# Staphylococcus aureus SAOUHSC_00359, Phosphoglycerate mutase family protein [Q2G101]

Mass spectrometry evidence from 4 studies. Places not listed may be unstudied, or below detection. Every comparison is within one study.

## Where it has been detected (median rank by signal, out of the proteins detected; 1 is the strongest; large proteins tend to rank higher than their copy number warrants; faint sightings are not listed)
cultured cells	#810 of 1400 (3 studies, 600 to 1000)

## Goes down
Staphylococcus aureus USA300 JE2 strains grown in Mueller-Hinton broth | monensin-resistant mutant 2 vs susceptible parent strain | 1.4x (n=2)
Staphylococcus aureus USA300 JE2 strains grown in Mueller-Hinton broth | monensin-resistant mutant 4 vs susceptible parent strain | 1.5x (n=2)